SM 18:1;O2/24:3

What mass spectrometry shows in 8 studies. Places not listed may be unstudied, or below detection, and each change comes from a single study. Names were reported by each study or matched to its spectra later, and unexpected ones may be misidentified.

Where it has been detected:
skeletal muscle (Danio rerio); 1 study
bone (Homo sapiens); 1 study
blood serum (Homo sapiens); 1 study
dorsolateral prefrontal cortex (Homo sapiens); 1 study
liver (Mus musculus); 1 study
blood serum (Mus musculus); 1 study
mPDAC1 cells (Mus musculus); 1 study
pancreatic cancer cells (Mus musculus); 1 study
bone marrow-derived macrophages (Mus musculus); 1 study

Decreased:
bone marrow-derived macrophages from mice; LPS plus IFNγ vs untreated: 2.1-fold (n=4)
mouse pancreatic ductal adenocarcinoma mPDAC1 cells cultured in tumor interstitial fluid medium (TIFM); alpha-eleostearic acid (50 uM, 24 h) vs vehicle, in TIFM: 1.5-fold (n=3)